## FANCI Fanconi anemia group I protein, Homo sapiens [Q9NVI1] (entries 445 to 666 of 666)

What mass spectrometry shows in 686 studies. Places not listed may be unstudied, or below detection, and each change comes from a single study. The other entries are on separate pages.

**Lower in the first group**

- riboflavin-deficient vs 1 µM riboflavin medium, 144 h [human A375 melanoma cells]: 2.3-fold (n=5)
- gefitinib (48 h) vs untreated, both with control siRNA [human A431 epidermoid carcinoma cells]: 1.5-fold (n=3)
- gefitinib (48 h) vs untreated, both with BCL6 siRNA [human A431 epidermoid carcinoma cells]: 1.3-fold (n=3)
- PR8 wild-type influenza A virus infection vs mock [human A549 cells]: 1.7-fold (n=6)
- PR8 virus with NS1 F103/M106 infection vs mock [human A549 cells]: 2-fold (n=6)
- NS1 G184R vs NS1 G184 virus (S103/I106 background) [human A549 cells]: 1.6-fold (n=6)
- RTCB knockout vs non-targeting control, both pre-treated with interferon alpha [human A549 lung adenocarcinoma cells pre-treated with interferon alpha]: 2-fold (n=4)
- interferon alpha (500 U/mL, 16 h) vs untreated, in eGFP-expressing cells [human A549 cells with doxycycline-induced expression of a V5-tagged protein]: 1.9-fold (n=3)
- bleomycin (60 ug/mL, 72 h) vs DMSO control [human A549 lung adenocarcinoma cells]: 3.1-fold (n=5)
- dexamethasone (1 µM, 48 h) vs untreated [human A549 lung adenocarcinoma cells]: 3.7-fold (n=4)
- cisplatin vs dimethylformamide vehicle [human A549 lung carcinoma cells]: 2.5-fold (n=5)
- tubercidin vs DMSO, SARS-CoV infected [human A549-ACE2 cells]: 2-fold (n=4)
- tubercidin vs DMSO, SARS-CoV-2 infected [human A549-ACE2 cells]: 2.5-fold (n=4)
- SARS-CoV-2 infection (24 h) vs uninfected [human A549-ACE2 cells]: 1.4-fold (n=2)
- LPS (24 h) vs untreated [differentiated polarized monolayers of human ARPE-19 cells]: 1.8-fold (n=3)
- 20 µM E2 vs untreated [human BT474 breast cancer cells]: 1.7-fold (n=4)
- RS-35d (20 µM, 24 h) vs DMSO vehicle [human BxPC-3 pancreatic ductal adenocarcinoma cells]: quantified only in Control (n=3)
- tazemetostat vs DMSO, wild-type HIV-1 infection [human CD4+ T cells infected in vitro with wild-type HIV-1]: 2-fold (n=6)
- day 43 vs day 0 of differentiation [human cerebral organoids derived from stem cells]: 1.6-fold (n=4)
- day 70 vs day 0 of differentiation [human cerebral organoids derived from stem cells]: 2.3-fold (n=4)
- day 120 vs day 0 of differentiation [human cerebral organoids derived from stem cells]: 2.9-fold (n=4)
- differentiated cells vs stem cells [differentiated epithelial cells of human colon organoids grown in vitro vs stem cells of human colon organoids grown in vitro]: 1.8-fold (n=3)
- cortical organoids (IDMA medium) vs undifferentiated iPSCs [10-week cortical organoids differentiated from human induced pluripotent stem cells vs human induced pluripotent stem cells (UCLiOO017-A-1 line)]: quantified only in iPSC (n=3)
- 17-AAG vs DMSO, in wild-type cells [human cultured cell line]: 2.6-fold (n=3)
- 17-AAG vs DMSO, in CHIP knockout cells [human cultured cell line]: 2.7-fold (n=3)
- covalent PIN1 inhibitor CL41 vs DMSO [cultured human cells]: 1.4-fold (n=2)
- 14 days of differentiation (PBS) vs undifferentiated [human neural stem cells differentiated in culture for 14 days vs human neural stem cells in culture]: 1.8-fold (n=3)
- menadione vs untreated [human DU145 prostate cancer cells]: 1.8-fold (n=4)
- embryoid body differentiation vs undifferentiated stem cells [embryoid bodies differentiated from human HS980 embryonic stem cells vs human HS980 embryonic stem cells]: 1.3-fold (n=3)
- orthochromatic stage vs polychromatophilic stage [FACS-sorted erythroid cells from in vitro differentiation of human CD34+ hematopoietic stem and progenitor cells]: 1.6-fold (n=4)
- doxycycline-induced EWSR1-ERG knockdown vs untreated [human EW-3 Ewing sarcoma cells with doxycycline-inducible EWSR1-ERG shRNA]: 1.8-fold (n=3)
- 5 µM DDI199 (48 h) vs untreated [patient-derived GNS166 glioma stem cells]: 5.9-fold (n=3)
- 5 µM FRB44 vs untreated [patient-derived GNS166 glioma stem cells cultured as adherent neural stem cell cultures]: 2.1-fold (n=4)
- 5 µM FRB56 vs untreated [patient-derived GNS166 glioma stem cells cultured as adherent neural stem cell cultures]: 2.2-fold (n=4)
- YRDC knockdown vs control knockdown, both in high threonine medium [human GSC456 glioblastoma stem cells]: 1.8-fold (n=4)
- gefitinib-resistant HCC827/GR vs parental HCC827 [human HCC827 lung adenocarcinoma cells]: 1.7-fold (n=3)
- 20 µM berberine vs DMSO control [human HCT116 colon cancer cells]: 2.3-fold (n=3, technical repeats)
- 40 µM berberine vs DMSO control [human HCT116 colon cancer cells]: 2.2-fold (n=3, technical repeats)
- CB039 (24 h) vs DMSO [human HCT-116 colon cancer cells]: 1.6-fold (n=4)
- auxin-induced UPF1 depletion (24 h) vs DMSO [human HCT116 cells with auxin-inducible degron-tagged UPF1]: 1.6-fold (n=4)
- indisulam (24 h) vs DMSO [human HCT116 cells]: 1.7-fold (n=6)
- CSC-enriched spheroids in serum-free 3D culture vs adherent parental cells in serum-containing medium [human HCT116 colorectal cancer cells]: 3.9-fold (n=3)
- hypoxia (1% O2, 1 week) vs normoxia (21% O2) [human HEK293 wild-type cells]: 1.6-fold (n=3)
- chronic heat stress 39 °C for 1 day vs 37 °C, wild type [human HEK293T cells]: 1.7-fold (n=3)
- chronic heat stress 39 °C for 4 days vs 37 °C, wild type [human HEK293T cells]: 1.6-fold (n=3)
- chronic heat stress 39 °C for 1 day vs 37 °C, Hsp90α knockout [human HEK293T cells]: 1.6-fold (n=3)
- chronic heat stress 39 °C for 4 days vs 37 °C, Hsp90α knockout [human HEK293T cells]: 1.7-fold (n=3)
- chronic heat stress 39 °C for 1 day vs 37 °C, Hsp90β knockout [human HEK293T cells]: 1.5-fold (n=3)
- cPDS vs untreated [human HEK293T cells]: 1.5-fold (n=5)
- diclofenac plus interleukin-6 vs interleukin-6 alone [human HepG2 hepatoma cells]: 1.6-fold (n=3)
- MVA infection with cytosine arabinoside (18 h) vs mock-infected [human HFFF-TERT telomerase-immortalised foreskin fibroblasts]: 1.8-fold (n=2)
- sodium butyrate (0.5 mM, 5 days) vs undifferentiated [human HL-60 clone 15 cells]: 2.1-fold (n=4)
- sodium butyrate plus IL-5 (5 days) vs undifferentiated [human HL-60 clone 15 cells]: 2-fold (n=4)
- narciclasine (24 h) vs DMSO [human HMC3 microglial cells]: 1.7-fold (n=3)
- Torin2 (24 h) vs DMSO [human HMC3 microglial cells]: 1.7-fold (n=3)
- RSL3 vs vehicle (DMSO) [human HT-1080 fibrosarcoma cells]: 1.3-fold (n=3)
- PHD2 and GSTP1 double knockout vs control [human HT29 colorectal cancer cells]: 2.5-fold (n=3)
- 25 µM mitragynine (24 h) vs DMSO vehicle [human HT-29 colorectal adenocarcinoma cells]: 1.5-fold (n=5)
- 10 µM DUBTAC A1 (48 h) vs DMSO [human Huh7 cells]: 1.7-fold (n=3)
- replicative senescent vs proliferative [NP-40-insoluble fraction of human IMR90 lung fibroblasts]: 3.1-fold (n=4)
- replicative senescent vs proliferative, both ATP-supplemented [NP-40-insoluble fraction of human IMR90 lung fibroblasts]: 3.2-fold (n=4)
- replicative senescent vs proliferative [NP-40-soluble fraction of human IMR90 lung fibroblasts]: quantified only in Proliferative (n=4)
- replicative senescent vs proliferative [total lysate of human IMR90 lung fibroblasts]: 2.4-fold (n=4)
- Inflachromene (5 days) vs untreated [proliferative early-passage human IMR90 lung fibroblasts]: quantified only in untreated (n=3)
- DMAG-17 (3 days) vs untreated [proliferative early-passage human IMR90 lung fibroblasts]: 5.4-fold (n=3)
- serum starvation (0.01% FBS, 1 day) vs complete medium [proliferative early-passage human IMR90 lung fibroblasts]: 7.9-fold (n=3)
- hydrogen peroxide (2 h, lysed 24 h later) vs untreated [proliferative early-passage human IMR90 lung fibroblasts]: 2.6-fold (n=3)
- replicative senescence vs proliferative cells [human IMR90 lung fibroblasts]: 1.8-fold (n=4)
- replicative senescence vs proliferative [human IMR90 lung fibroblasts]: 1.6-fold (n=4)
- induced hepatocytes vs iPSCs, both control [induced hepatocytes differentiated from human iPSCs in culture vs human induced pluripotent stem cells]: quantified only in iPSC control (n=5)
- Ngn2-induced neurons (18 days) vs hiPSCs [human hiPSC-derived Ngn2-induced neurons vs human hiPSCs]: 8.5-fold (n=2)
- day 8 vs day 0 of neuronal differentiation [H9 human embryonic stem cells differentiating into induced neurons by NGN2 induction]: 2.1-fold (n=2)
- day 10 vs day 0 of neuronal differentiation [H9 human embryonic stem cells differentiating into induced neurons by NGN2 induction]: 2-fold (n=2)
- day 12 vs day 0 of neuronal differentiation [H9 human embryonic stem cells differentiating into induced neurons by NGN2 induction]: 2.3-fold (n=2)
- 9 days of differentiation vs undifferentiated iPSCs [human iPSC-derived NGN2-induced glial-free excitatory neurons (igNeurons) differentiated from iPSCs]: 2.2-fold (n=3)
- day 40 neurons vs undifferentiated iPSCs [human iPSC-derived NGN2-induced glial-free excitatory neurons (igNeurons) differentiated from iPSCs]: quantified only in iPSC day 0 (n=3)
- day 7 of neuronal induction vs undifferentiated iPSCs [human iPSC-derived cells carrying doxycycline-inducible NGN2, cultured feeder-free]: 16-fold (n=3)
- day 14 of neuronal induction vs undifferentiated iPSCs [human iPSC-derived cells carrying doxycycline-inducible NGN2, cultured feeder-free]: 4.7-fold (n=3)
- 2D monolayer vs 3D enteroid, both in organoid growth medium [human enteroid-derived intestinal epithelial cell monolayers vs human 3D intestinal enteroids]: 200-fold (n=3)
- day 60 vs day 5 of maturation, wild type [human iPSC-derived cardiomyocytes]: 10-fold (n=3)
- day 60 vs day 5 of maturation, cTnC D65A mutant [human iPSC-derived cardiomyocytes]: 4.3-fold (n=3)
- iPSC-derived endothelial cells (day 21) vs undifferentiated iPSCs [human iPSC-derived endothelial cells vs human induced pluripotent stem cells]: 35-fold (n=3)
- day 17 of differentiation vs day 0 [human induced pluripotent stem cells differentiated into keratinocytes in culture]: 5-fold (n=5)
- day 7 of neuronal differentiation vs undifferentiated iPSCs [human KOLF2.1J iPSCs differentiated into neurons in culture]: 4.3-fold (n=5)
- day 10 of neuronal differentiation vs undifferentiated iPSCs [human KOLF2.1J iPSCs differentiated into neurons in culture]: 4.6-fold (n=5)
- day 14 of neuronal differentiation vs undifferentiated iPSCs [human KOLF2.1J iPSCs differentiated into neurons in culture]: 5.3-fold (n=5)
- day 21 of neuronal differentiation vs undifferentiated iPSCs [human KOLF2.1J iPSCs differentiated into neurons in culture]: 3.1-fold (n=5)
- day 28 of neuronal differentiation vs undifferentiated iPSCs [human KOLF2.1J iPSCs differentiated into neurons in culture]: 9.1-fold (n=5)
- day 5 vs day 0 of doxycycline-induced NGN3 differentiation [human NGN3-inducible iPSC-derived neurons (NGN3m line) differentiated in culture]: 7.4-fold (n=3)
- day 5 vs day 3 of doxycycline-induced NGN3 differentiation [human NGN3-inducible iPSC-derived neurons (NGN3m line) differentiated in culture]: 7-fold (n=3)
- day 4 of differentiation vs day 0 iPSCs [human Ff-I01 iPSCs differentiated into hepatocyte-like cells in 2D culture]: 2.1-fold (n=2)
- day 7 of differentiation vs day 0 iPSCs [human Ff-I01 iPSCs differentiated into hepatocyte-like cells in 2D culture]: 3.8-fold (n=3)
- day 9 of differentiation vs day 0 iPSCs [human Ff-I01 iPSCs differentiated into hepatocyte-like cells in 2D culture]: 3.7-fold (n=3)
- day 11 of differentiation vs day 0 iPSCs [human Ff-I01 iPSCs differentiated into hepatocyte-like cells in 2D culture]: 5.6-fold (n=3); this study has 3 more such comparisons
- C646 (20 µM) vs DMSO [human Jurkat T cells]: quantified only in DMSO (n=3)
- PMA vs untreated, in SNORD127-inactivated cells [human K562 cells with SNORD127 gene inactivated]: 2.3-fold (n=3)
- PMA vs untreated, in SNORD98-inactivated cells [human K562 cells with SNORD98 gene inactivated]: 2.7-fold (n=4)
- PMA vs untreated, in SNORD91A-inactivated cells [human K562 cells with SNORD91A gene inactivated]: 2.8-fold (n=4)
- heat shock (0 h recovery) vs mock shock [NP-40-soluble proteins of human K562 cells]: 1.6-fold (n=3)
- heat shock (1 h recovery) vs mock shock [NP-40-soluble proteins of human K562 cells]: 1.5-fold (n=3)
- heat shock (2 h recovery) vs mock shock [NP-40-soluble proteins of human K562 cells]: 1.6-fold (n=3)
- heat shock (3 h recovery) vs mock shock [NP-40-soluble proteins of human K562 cells]: 1.5-fold (n=3)
- differentiation day 1 (24 h) vs proliferating myoblasts (day -1) [immortalized human KM155C25 skeletal muscle satellite cells]: 1.9-fold (n=3)
- differentiation day 2 (48 h) vs proliferating myoblasts (day -1) [immortalized human KM155C25 skeletal muscle satellite cells]: 3.3-fold (n=3)
- differentiation day 3 (72 h) vs proliferating myoblasts (day -1) [immortalized human KM155C25 skeletal muscle satellite cells]: 3.9-fold (n=3)
- differentiation day 4 (96 h) vs proliferating myoblasts (day -1) [immortalized human KM155C25 skeletal muscle satellite cells]: 4-fold (n=3)
- MALAT1 knockdown vs negative control [human LM3 hepatocellular carcinoma cells]: 1.5-fold (n=3)
- 10 nM R1881 vs ethanol vehicle [human LNCaP cells grown in charcoal-stripped serum medium]: 4.6-fold (n=3)
- compound T (48 h) vs DMSO [human LNCaP cells]: 4.6-fold (n=3)
- day 15 of differentiation vs day 0, wild type [human LUHMES cells differentiated towards neurons in culture]: 2.6-fold (n=3)
- TGF-β1 (10 days) vs untreated [human MCF10A cells]: 1.6-fold (n=2)
- FGF2 (24 h) vs control [human MCF-7 breast cancer cells]: 1.5-fold (n=3)
- FGF4 (24 h) vs control [human MCF-7 breast cancer cells]: 1.5-fold (n=3)
- STARD7 shRNA knockdown vs control shRNA [human MCF7 breast cancer cells]: 1.7-fold (n=3)
- tamoxifen-resistant (TAMR) vs parental, both serum-starved and unstimulated [human MCF7 breast cancer cells]: 2-fold (n=3)
- PLXNB2 siRNA knockdown vs control siRNA, both as clusters [human MDA-MB-231 breast cancer cells]: 3.9-fold (n=3)
- CD44 siRNA knockdown vs control [human MDA-MB-231 breast cancer cells]: 1.5-fold (n=3)
- palbociclib (7 days) vs DMSO, in serum-containing medium [human MDA-MB-231 breast cancer cells]: 2.3-fold (n=2)
- palbociclib (7 days) vs DMSO, serum-free medium for the last 24 h [human MDA-MB-231 breast cancer cells]: 2.5-fold (n=3)
- doxycycline-induced CTTN knockdown vs uninduced [Mel-167 circulating melanoma tumor cell line with doxycycline-inducible CTTN shRNA]: 2.5-fold (n=3)
- JPH203 vs untreated [human MIA PaCa-2 pancreatic cancer cells]: 1.6-fold (n=3)
- palbociclib (24 h) vs DMSO [human MM.1S multiple myeloma cells]: 1.7-fold (n=2)
- YKL-06-102 (24 h) vs DMSO [human MM.1S multiple myeloma cells]: 1.6-fold (n=2)
- E14 (1 µM, 18 h) vs DMSO [human MM.1S multiple myeloma cells]: 1.9-fold (n=4)
- PMA (96 h) vs untreated [human MO3.13 oligodendroglial cell line]: 2.3-fold (n=3)
- PMA vs untreated [human MO3.13 oligodendroglial cell line]: 2.7-fold (n=3)
- 100 nM crenolanib vs DMSO control [human MOLM-14 acute myeloid leukemia cells]: 1.7-fold (n=3)
- crenolanib plus HPI-1 combination vs DMSO control [human MOLM-14 acute myeloid leukemia cells]: 1.9-fold (n=3)
- ALKAL2 with lorlatinib vs ALKAL2 alone, 24 h [human NB1 neuroblastoma cells]: 1.4-fold (n=2)
- doxycycline-induced CDS2 knockout vs DMSO vehicle [human OMM2.5 uveal melanoma cells expressing Cas9 with a doxycycline-inducible CDS2 sgRNA]: 3-fold (n=3)
- MEK inhibitor (72 h) vs DMSO [human high-grade serous ovarian cancer cells]: 6.9-fold (n=3)
- RMC-7977 (24 h) vs DMSO [human PANC-1 pancreatic cancer cells]: 1.7-fold (n=3)
- RMC-7977 (168 h) vs DMSO [human PANC-1 pancreatic cancer cells]: 2.3-fold (n=3)
- sotorasib (3 days) vs DMSO [human pancreatic ductal adenocarcinoma cells]: 1.6-fold (n=3)
- sotorasib (5 days) vs DMSO [human pancreatic ductal adenocarcinoma cells]: 1.6-fold (n=3)
- compound T (48 h) vs DMSO [human PC3 cells]: 9.7-fold (n=3)
- β-boswellic acid (50 µM, 48 h) vs untreated [human PC-3 prostate cancer cells]: 4-fold (n=3)
- day 3 vs day 0 of neuronal induction, 2D culture [human ReNcell neural stem cells differentiated into neurons]: 6.7-fold (n=2)
- day 8 vs day 0 of neuronal induction, 2D culture [human ReNcell neural stem cells differentiated into neurons]: 9.6-fold (n=2)
- day 18 vs day 0 of neuronal induction, 2D culture [human ReNcell neural stem cells differentiated into neurons]: 4.9-fold (n=2)
- day 3 vs day 0 of neuronal induction, 3D culture [human ReNcell neural stem cells differentiated into neurons]: 2.9-fold (n=2); this study has 2 more such comparisons
- differentiated vs undifferentiated, wild type [human SH-SY5Y neuroblastoma cells]: 1.7-fold (n=3)
- FT671 vs DMSO, undifferentiated [human SH-SY5Y neuroblastoma cells]: 2.6-fold (n=3)
- retinoic acid then retinoic acid plus TPA in 10% FBS for 6 days vs undifferentiated [human SH-SY5Y neuroblastoma cells]: 2.6-fold (n=3)
- differentiation for 10 days vs undifferentiated, wild type [human SH-SY5Y neuroblastoma cells]: 15-fold (n=3)
- acidic pH 6.4 vs pH 7.4, both in hypoxia [human SW1222 colorectal cancer cells]: 1.6-fold (n=3)
- day 60 vs day 40 [intact dorsal forebrain-enriched telencephalic organoids grown from human H9 embryonic stem cells]: 1.6-fold (n=3)
- TNF plus cycloheximide (24 h) vs before treatment [culture supernatant of human THP-1 cells]: 2.5-fold (n=4)
- Nutlin-3a (24 h) vs DMSO, in parental cells [human U2OS osteosarcoma cells]: 1.6-fold (n=10)
- Nutlin-3a (24 h) vs DMSO, in RFX7 knock-out cells [human U2OS osteosarcoma cells]: 1.6-fold (n=10)
- 39 °C vs 37 °C in non-silencing control cells [human U-2 OS osteosarcoma cells]: 1.6-fold (n=4)
- 39 °C vs 37 °C in CPSF6 knockdown cells [human U-2 OS osteosarcoma cells]: 1.6-fold (n=4)
- EL133 vs DMSO [human U2OS cells]: 2.2-fold (n=4)
- Bardoxolone vs DMSO [human U2OS cells]: 3.5-fold (n=4)
- TBXT-inhibiting DARPin D4 vs control DARPin E3_5, both with non-targeting sgRNA [human UM-Chor1 chordoma cells expressing Cas9]: 2.2-fold (n=3)
- TA shRNA knockdown vs wild type (10 days) [human WaGa Merkel cell carcinoma cells]: 2.4-fold (n=3)

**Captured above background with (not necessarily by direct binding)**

- FLAG-SPSB1 pull-down vs empty vector pull-down [anti-FLAG pull-downs from human 293FT cells]: 2.5-fold (n=4)
- FLAG-RSK3 pull-down vs empty FLAG vector pull-down [anti-FLAG pull-downs from human 293GP cells]: quantified only in FLAG-RSK3 (n=3)
- ARNTL pull-down vs IgG, enzalutamide-resistant 42D cells [RIME pull-downs from human 42D enzalutamide-resistant prostate cancer cells]: 3.6-fold (n=4)
- BirA*-FTO pull-down vs NLS-BirA* [streptavidin BioID pull-downs from human HEK293 T-REx Flp-In cells]: 3.9-fold (n=4)
- BirA-ADAR1 p110 EAA mutant vs BirA-GFP, untreated [BioID proximity-labeling pull-downs from human Flp-In T-REx 293 cells]: quantified only in p110 EAA untreated (n=3)
- ZCCHC4-GFP pull-down vs GFP alone [anti-GFP pull-downs from human HEK293 cells expressing ZCCHC4-GFP vs anti-GFP pull-downs from human HEK293 cells expressing GFP]: 4.8-fold (n=6)
- wild-type iRhom2-3xHA pull-down vs GFP control [anti-HA immunoprecipitates from human HEK293 cells stably expressing GFP or HA-tagged mouse iRhom2]: quantified only in wild-type iRhom2 (n=3)
- P44L HA-N-MYC pull-down vs control pull-down [anti-HA pull-downs from human HEK293 cells]: 2.1-fold (n=2)
- wild-type GCase pull-down vs empty vector control [anti-FLAG pull-downs from human Flp-In T-REx HEK293 cells inducibly expressing V5-FLAG-tagged GCase or empty vector]: 4.8-fold (n=2)
- E326K GCase pull-down vs empty vector control [anti-FLAG pull-downs from human Flp-In T-REx HEK293 cells inducibly expressing V5-FLAG-tagged GCase or empty vector]: 5.1-fold (n=2)
- L444P GCase pull-down vs empty vector control [anti-FLAG pull-downs from human Flp-In T-REx HEK293 cells inducibly expressing V5-FLAG-tagged GCase or empty vector]: 4.8-fold (n=2)
- FLAG-RhoA induced with doxycycline vs no doxycycline [anti-FLAG pull-downs from human HEK293 cells stably expressing Gαq with doxycycline-inducible FLAG-RhoA]: quantified only in RhoA induced (n=3)
- MBP-TTC33 pull-down vs empty-vector control [pull-downs from human HEK293 cells]: 2.1-fold (n=2)
- CPOX-HA pull-down vs mock [anti-HA pull-downs from human HEK293 cells]: quantified only in CPOX-HA (n=4)
- TwinStrep-AMPK alpha1 pull-down vs vector control pull-down [Strep affinity pull-downs from human HEK293T cells]: 11-fold (n=3)
- Flag-CDR1 pull-down vs parental cell pull-down [anti-FLAG pull-downs from human HEK293T cells expressing Flag-CDR1 vs anti-FLAG pull-downs from parental human HEK293T cells]: 5-fold (n=3)
- Strep-tagged ubiquitin pull-down vs empty beads [Strep-Tactin pull-downs from human HEK293T whole cell extract]: quantified only in Ub wild type (n=3)
- ZBTB11-GFP pull-down vs GFP alone [anti-GFP chromatin pull-downs from human HEK293T cells with doxycycline-induced GFP-tagged protein]: quantified only in ZBTB11-GFP (n=2)
- ZBTB7A-GFP pull-down vs GFP alone [anti-GFP chromatin pull-downs from human HEK293T cells with doxycycline-induced GFP-tagged protein]: quantified only in ZBTB7A-GFP (n=2)
- ARL6IP1-FAM134B heterodimer (V1-ARL6IP1/V2-FAM134B) pull-down vs Venus control [GFP-Trap pull-downs from human HEK293T cells transiently expressing split-Venus constructs]: 2.1-fold (n=3)
- FAM134C homodimer pull-down vs Venus fragments alone [anti-GFP pull-downs from human HEK293T cells transiently expressing split-Venus fragments]: quantified only in FAM134C homodimer (n=3)
- APEX2-lamin A fusion vs free APEX2 [streptavidin pull-downs of biotinylated proteins from live human HEK293T cells expressing APEX2 constructs]: 2.5-fold (n=4)
- POU5F1B-HA pull-down vs GFP control [anti-HA pull-downs from human HT29 colorectal cancer cells with doxycycline-induced transgene]: 3.3-fold (n=3)
- wild-type envelope pull-down vs control pull-down [anti-FLAG pull-downs from human Huh7 cells expressing FLAG-tagged dengue virus envelope protein]: 9.7-fold (n=3)
- E273T envelope pull-down vs control pull-down [anti-FLAG pull-downs from human Huh7 cells expressing FLAG-tagged dengue virus envelope protein]: 13-fold (n=3)
- MYB ChIP vs IgG ChIP, both DMSO-treated [ChIP pull-downs of crosslinked chromatin from human Jurkat cells]: 5.7-fold (n=4)
- MYB ChIP vs IgG ChIP, both dTAG-treated [ChIP pull-downs of crosslinked chromatin from human Jurkat cells]: 3.2-fold (n=4)
- TurboID-TRIM52 pull-down vs TurboID-EGFP pull-down, both untreated [streptavidin pull-downs of biotinylated proteins from human RKO cells expressing TurboID-TRIM52 vs streptavidin pull-downs of biotinylated proteins from human RKO cells expressing TurboID-EGFP]: 5.2-fold (n=3)
- HA-FLAG-CCNF pull-down vs HA-FLAG-TBC1D7 pull-down [anti-HA pull-downs from human SH-SY5Y cells stably expressing HA-FLAG-tagged proteins]: 10-fold (n=3)
- SLAP-Flag pull-down vs control pull-down [anti-Flag pull-downs from human SW620 colorectal cancer cells]: 3.2-fold (n=3)
- RNF4-TULIP2 pull-down vs RNF4-TULIP2-ΔGG pull-down [Ni-NTA pull-downs of RNF4-TULIP2 constructs from human U2OS cells]: 2.8-fold (n=2)
- GFP-FAM134B pull-down vs GFP alone [anti-GFP pull-downs from human U2OS cells]: 2.3-fold (n=3)
- anti-SUMO2/3 IP vs control IgG IP, in wild-type cells [immunoprecipitates from human U2OS cells]: 21-fold (n=3)
- anti-SUMO2/3 IP vs control IgG IP, in SENP3 knockout cells [immunoprecipitates from human U2OS cells]: 21-fold (n=3)
- GFP-VPS4a pull-down vs GFP control pull-down [anti-GFP pull-downs from human U2OS cells]: quantified only in VPS4a bait (n=3)
- TurboID-TAp53β pull-down vs TurboID alone [streptavidin pull-downs from human U2OS Flp-In T-REx cells expressing TurboID fusions, induced with tetracycline for 24 h]: 4.7-fold (n=3)
- TurboID-Δ133p53α pull-down vs TurboID alone [streptavidin pull-downs from human U2OS Flp-In T-REx cells expressing TurboID fusions, induced with tetracycline for 24 h]: 6.8-fold (n=3)
- TurboID-Δ40p53α pull-down vs TurboID alone [streptavidin pull-downs from human U2OS Flp-In T-REx cells expressing TurboID fusions, induced with tetracycline for 24 h]: 19-fold (n=3)
- SUMO2/3 pull-down vs IgG control pull-down, vehicle-treated [RIME chromatin pull-downs from human VCaP cells]: quantified only in SUMO DMSO vehicle (n=3)

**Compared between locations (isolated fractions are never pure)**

- cancer-associated fibroblasts vs cancer cell lines [Homo sapiens]: 4.2-fold lower (n=3)
- nucleus vs cytoplasm in mock-infected cells [Homo sapiens cultured cells]: 2.2-fold higher (n=4)
- fibroblasts vs iPSCs [Homo sapiens]: 3.3-fold lower (n=3)
- foreskin fibroblasts vs H9 embryonic stem cells [Homo sapiens]: 2.4-fold lower (n=3)
- foreskin fibroblasts vs HS980 embryonic stem cells [Homo sapiens]: 2.3-fold lower (n=3)
- nuclear vs cytoplasmic fraction, mock-infected [Homo sapiens foreskin fibroblasts]: 1.7-fold lower (n=3)
- immortalized HCMEC/D3 cells vs primary HBMVEC [Homo sapiens]: 2-fold higher (n=3)
- nuclear fraction vs cytoplasmic fraction [Homo sapiens HEK293F cells]: 2.7-fold higher (n=4)
- microsomes vs cell lysate [human HEK293T cells expressing cleavable epitope-tagged REEP5]: 1.3-fold lower (n=3)
- HepG2 cells vs PH5CH hepatocytes [Homo sapiens]: 4.1-fold lower (n=3)
- HT-29 cells vs iPSCs [Homo sapiens]: 1.8-fold lower (n=3)
- Huh-7 Lunet hepatoma cells vs HEK293 cells [Homo sapiens]: 3.2-fold lower (n=4)
- HUVECs vs iPSCs [Homo sapiens]: 12-fold lower (n=3)
- MCF-7 vs HEK293 cells [Homo sapiens]: 2.6-fold lower (n=3)
- nucleus vs cytosol [human neural stem cells]: 1.8-fold lower (n=4)

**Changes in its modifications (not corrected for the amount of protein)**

- K1232 acetylation (Q9NVI1): KANSL2 knockout vs wild type [human JJN3 multiple myeloma cells]: 1.3-fold lower (n=4)
- K523 ubiquitination (diGly remnant on lysine) (Q9NVI1): CCNF knockout vs wild type [human SH-SY5Y cells]: 2.7-fold lower (n=4)
- S407 phosphorylation (Q9NVI1): hypoxia and glucose deprivation vs normoxia and glucose-replete [human 5637 bladder cancer cells]: 2.3-fold lower (n=3)
- S407 phosphorylation (Q9NVI1): PIM3 overexpression vs control [human liver cancer cells]: 1.7-fold higher (n=3)
- S407 phosphorylation (Q9NVI1): MRTX1257 (24 h) vs DMSO [human MIA PaCa-2 pancreatic cancer cells]: 1.5-fold lower (n=4)
- S407 phosphorylation (Q9NVI1): vvDD-IL2 vaccinia virus infection vs mock [human PANC-1 pancreatic carcinoma cells]: 2.5-fold lower (n=4)
- S407 phosphorylation (Q9NVI1): DYRK1A(WT)-SFB overexpression vs parental [human RPE-1 retinal pigment epithelial cells]: 4.8-fold lower (n=4)
- S407 phosphorylation (Q9NVI1): kinase-dead DYRK1A(K188R)-SFB vs wild-type DYRK1A-SFB overexpression [human RPE-1 retinal pigment epithelial cells]: 4.7-fold higher (n=4)
- S407 phosphorylation (Q9NVI1): 8 days vs 0 min of differentiation [human pluripotent stem cells differentiating into cerebral organoids]: 1.5-fold lower (n=4)
- S411 phosphorylation (Q9NVI1): 10% serum (10 min) vs untreated [human MIA PaCa-2 cells]: 9.6-fold lower (n=4)
- S730 phosphorylation (Q9NVI1): 30 min anti-IgM stimulation vs unstimulated, both with DMSO solvent [human BL-2 Burkitt lymphoma cells]: 1.3-fold lower (n=2)
- T406 phosphorylation (Q9NVI1): LB-100 (4 µM, 12 h) vs untreated [human SW-480 colorectal adenocarcinoma cells]: 2.2-fold higher (n=4)